ZDHHC15 hole-mutant versus wild-type probe labelling in human HEK293T cells

ZDHHC enzymes transfer fatty acyl groups, chiefly palmitate, onto cysteines of substrate proteins. HEK293T cells overexpressing wild-type ZDHHC15 or a Y184G 'hole' mutant were fed an alkyne-tagged 20-carbon fatty acid probe with a cyclopropyl 'bump' that the mutant accepts preferentially. Labelled proteins were clicked to biotin and enriched on neutravidin, so proteins higher with the mutant are candidate ZDHHC15 substrates.

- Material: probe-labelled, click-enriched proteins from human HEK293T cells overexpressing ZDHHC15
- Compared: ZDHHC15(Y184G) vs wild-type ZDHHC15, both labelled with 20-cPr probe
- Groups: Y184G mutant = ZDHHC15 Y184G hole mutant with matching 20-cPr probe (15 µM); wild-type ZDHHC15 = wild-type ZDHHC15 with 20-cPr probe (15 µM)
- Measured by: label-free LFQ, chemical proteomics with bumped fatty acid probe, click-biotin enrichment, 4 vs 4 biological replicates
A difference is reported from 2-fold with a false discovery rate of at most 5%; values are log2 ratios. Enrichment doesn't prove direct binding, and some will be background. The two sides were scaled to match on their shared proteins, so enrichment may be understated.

Of 565 proteins tested, 55 were enriched.

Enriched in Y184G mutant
Thioredoxin-related transmembrane protein 2 (TMX2) [Q9Y320]: +7.2; Sigma intracellular receptor 2 (TMEM97) [Q5BJF2]: +4.8; Nuclear pore membrane glycoprotein 210 (NUP210) [Q8TEM1]: +4.1; Cytoskeleton-associated protein 4 (CKAP4) [Q07065]: +3.6; Catechol O-methyltransferase (COMT) [P21964]: +3.4; B-cell receptor-associated protein 31 (BCAP31) [P51572]: +3.3; Sarcoplasmic/endoplasmic reticulum calcium ATPase 2 (ATP2A2) [P16615]: +2.5; Transmembrane emp24 domain-containing protein 10 (TMED10) [P49755]: +2.5; Dolichyl-diphosphooligosaccharide--protein glycosyltransferase subunit MAGT1 (MAGT1) [Q9H0U3]: +2.3; Beta-1,4-glucuronyltransferase 1 (B4GAT1) [O43505]: +2.2; Cytochrome b5 type B (CYB5B) [O43169]: +2.2; Probable glutathione peroxidase 8 (GPX8) [Q8TED1]: +2.1; Lipid droplet-regulating VLDL assembly factor AUP1 (AUP1) [Q9Y679]: +2.0; Vesicle-associated membrane protein 3 (VAMP3/VAMP2) [Q15836]: +1.9; Peptidyl-tRNA hydrolase 2, mitochondrial (PTRH2) [Q9Y3E5]: +1.8; Secretory carrier-associated membrane protein 1 (SCAMP1) [O15126]: +1.8; Secretory carrier-associated membrane protein (SCAMP2) [H3BUB6]: +1.7; Sideroflexin-1 (SFXN1) [Q9H9B4]: +1.7.
Serine incorporator 1 (SERINC1) [Q9NRX5]: +1.7; Scavenger receptor class B member 1 (SCARB1) [Q8WTV0]: +1.7; Transmembrane protein 230 (TMEM230) [Q96A57]: +1.4; Vesicle transport protein SFT2B (SFT2D2) [O95562]: +1.4; CD63 antigen (CD63) [P08962]: +1.2; Ras-related protein R-Ras2 (RRAS2) [P62070]: +1.1; Transmembrane protein 168 (TMEM168) [Q9H0V1]: +1.0.

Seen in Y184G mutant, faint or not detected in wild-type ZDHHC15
DnaJ homolog subfamily C member 1 (DNAJC1) [Q96KC8]: 4/4 replicates; Threonylcarbamoyladenosine tRNA methylthiotransferase (CDKAL1) [Q5VV42]: 4/4 replicates; Xyloside xylosyltransferase 1 (XXYLT1) [Q8NBI6]: 4/4 replicates; Endoplasmic reticulum-Golgi intermediate compartment protein 2 (ERGIC2) [Q96RQ1]: 4/4 replicates; Transmembrane protein 43 (TMEM43) [Q9BTV4]: 4/4 replicates; Rhomboid domain-containing protein 2 (RHBDD2) [Q6NTF9]: 4/4 replicates; Serine/threonine-protein phosphatase PGAM5, mitochondrial (PGAM5) [Q96HS1]: 4/4 replicates; BET1 homolog (BET1) [O15155]: 4/4 replicates; Thiol S-methyltransferase TMT1B (TMT1B) [Q6UX53]: 4/4 replicates; Syntaxin-12 (STX12) [Q86Y82]: 4/4 replicates; Vacuole membrane protein 1 (VMP1) [Q96GC9]: 4/4 replicates; Nuclear envelope pore membrane protein POM 121C (POM121C/POM121) [A8CG34]: 4/4 replicates; Signal peptidase complex subunit 1 (SPCS1) [Q9Y6A9]: 4/4 replicates; Nuclear envelope integral membrane protein 1 (NEMP1) [O14524]: 4/4 replicates; Transmembrane protein 161A (TMEM161A) [Q9NX61]: 4/4 replicates; Methylsterol monooxygenase 1 (MSMO1) [Q15800]: 4/4 replicates; Vesicle-associated membrane protein 4 (VAMP4) [O75379]: 4/4 replicates; Heme oxygenase 2 (HMOX2) [P30519]: 4/4 replicates; NADH dehydrogenase [ubiquinone] 1 beta subcomplex subunit 4 (NDUFB4) [O95168]: 4/4 replicates; Sodium-coupled neutral amino acid symporter 1 (SLC38A1) [Q9H2H9]: 4/4 replicates; HLA class I histocompatibility antigen, C alpha chain (HLA-C) [P10321]: 4/4 replicates; Tyrosine-protein phosphatase non-receptor type 1 (PTPN1) [P18031]: 4/4 replicates; Coxsackievirus and adenovirus receptor (CXADR) [P78310]: 4/4 replicates; Myeloid-associated differentiation marker (MYADM) [Q96S97]: 4/4 replicates; Type-1 angiotensin II receptor-associated protein (AGTRAP) [Q6RW13]: 4/4 replicates; Vesicle transport protein SFT2C (SFT2D3) [Q587I9]: 4/4 replicates; Vezatin (VEZT) [Q9HBM0]: 4/4 replicates; Large ribosomal subunit protein eL42 (RPL36A) [P83881]: 4/4 replicates; Syntaxin-8 (STX8) [Q9UNK0]: 4/4 replicates; Vesicular integral-membrane protein VIP36 (LMAN2) [Q12907]: 4/4 replicates.

TMX2 stands out well ahead of the rest. The enriched set is dominated by ER, Golgi and vesicle membrane proteins such as TMEM97, CKAP4, BCAP31, TMED10, SCAMPs and syntaxins. NUP210 and POM121, both membrane proteins of the nuclear pore, are also enriched.